[Pyruvate dehydrogenase [acetyl-transferring]]-phosphatase 1, mitochondrial (Pdp1), Rattus norvegicus [O88483]

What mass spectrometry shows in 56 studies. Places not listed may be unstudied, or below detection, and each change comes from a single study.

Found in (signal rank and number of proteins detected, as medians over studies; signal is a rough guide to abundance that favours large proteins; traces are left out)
right ventricle — rank 750 of 5300 (1 study)
left ventricle — rank 890 of 5400 (1 study)
left atrium — rank 1000 of 5600 (1 study)
heart left ventricle — rank 790 of 3300 (4 studies, 180 to 1200)
heart — rank 640 of 2100 (11 studies, middle half 550 to 1300)
right atrium — rank 1100 of 5700 (1 study)
frontal cortex — rank 1300 of 5800 (2 studies, 1100 to 1500)
heart ventricle — rank 880 of 2100 (1 study)
muscle — rank 740 of 1400 (1 study)
visual cortex — rank 890 of 1900 (1 study)
bone marrow mesenchymal stromal cells — rank 1900 of 7300 (1 study)
cardiomyocytes — rank 1500 of 4000 (3 studies, 750 to 2800)
skeletal muscle — rank 1200 of 2600 (2 studies, 800 to 1600)
lateral septum — rank 1500 of 3800 (1 study)
medial prefrontal cortex — rank 1700 of 4500 (1 study)
atrial cardiomyocytes — rank 1700 of 4400 (1 study)
neurointermediate lobe of pituitary — rank 2400 of 7400 (2 studies, 2300 to 2400)
INS-1E cells — rank 2800 of 10000 (1 study)
cortical neurons — rank 1900 of 4700 (1 study)
glomerulus — rank 2400 of 6200 (1 study)
hippocampus — rank 2200 of 5200 (6 studies, 1400 to 3200)
Sertoli cells — rank 2100 of 4400 (1 study)
testis — rank 1700 of 2900 (3 studies, 1400 to 2200)
ovary — rank 1600 of 2400 (1 study)
lung — rank 3000 of 7600 (2 studies, 3000 to 3100)
medial amygdala — rank 2400 of 4500 (1 study)
brain — rank 2100 of 3300 (5 studies, 1500 to 2500)
spermatocytes — rank 2400 of 4300 (1 study)
nucleus accumbens — rank 2900 of 5900 (2 studies, 2100 to 3600)
spinal cord — rank 2900 of 6200 (3 studies, 1900 to 3400)
R28 cells — rank 2400 of 4200 (1 study)
cerebellar white matter — rank 2600 of 4900 (1 study)
spermatids — rank 2700 of 4200 (1 study)
cerebellum molecular layer — rank 2900 of 5100 (1 study)
cultured neuronal cells — rank 3400 of 6300 (1 study)
kidney tubules — rank 3400 of 5900 (1 study)
NR8383 cells — rank 3800 of 6000 (1 study)
primitive heart tube — rank 4500 of 7100 (1 study)

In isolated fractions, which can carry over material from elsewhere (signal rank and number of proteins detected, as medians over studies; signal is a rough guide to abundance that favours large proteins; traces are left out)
INS-1E cells, nucleus — rank 880 of 9300 (1 study)
frontal cortex, synaptosomes — rank 880 of 6700 (1 study)

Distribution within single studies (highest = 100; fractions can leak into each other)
skeletal muscle 100, heart 70, testis 43, brain 39, down to liver 8
skeletal muscle 100, testis 64, lung 37, kidney 20
fractions of INS-1E cells: nucleus 100, whole 14, membranes 10, cytoplasm 2

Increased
7-day myotubes vs undifferentiated myoblasts — membrane-enriched fraction of rat L6 myoblast cell line differentiated into myotubes — 1.8x (n=3)

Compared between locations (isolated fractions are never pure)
cytoplasm vs total lysate — Rattus norvegicus INS-1E cells — 12x lower (n=3)
nucleus vs total lysate — Rattus norvegicus INS-1E cells — 6.7x higher (n=3)
skeletal muscle vs liver, both fresh frozen — Rattus norvegicus — quantified only in muscle frozen (n=4)
right atrium vs right ventricle — heart tissue of rats — 1.8x lower (n=3)
leg muscle vs kidney — Rattus norvegicus — 5.3x higher (n=4)
testis vs kidney — Rattus norvegicus — 3.3x higher (n=4)